APLP2 Amyloid beta precursor like protein 2 in Macaca mulatta

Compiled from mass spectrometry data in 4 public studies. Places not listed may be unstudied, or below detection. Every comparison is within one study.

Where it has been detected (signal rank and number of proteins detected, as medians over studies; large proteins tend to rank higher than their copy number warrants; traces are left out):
* cerebrospinal fluid: rank 160 of 750 (1 study)
* seminal plasma: rank 350 of 1600 (1 study)
* thyroid gland: rank 2600 of 5000 (1 study)
* lung: rank 3000 of 6200 (1 study)
* aortic arch: rank 2900 of 4800 (1 study)
* frontal pole: rank 3500 of 6000 (1 study)
* superior temporal gyrus: rank 3900 of 6000 (1 study)
* hippocampus: rank 3900 of 5800 (1 study)
* supramarginal gyrus: rank 4100 of 6200 (1 study)

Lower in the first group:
* Zika virus exposure vs mock infection — extracellular vesicles from culture medium of 3D syncytiotrophoblasts differentiated from rhesus macaque trophoblast stem cells — 3.2-fold (n=4)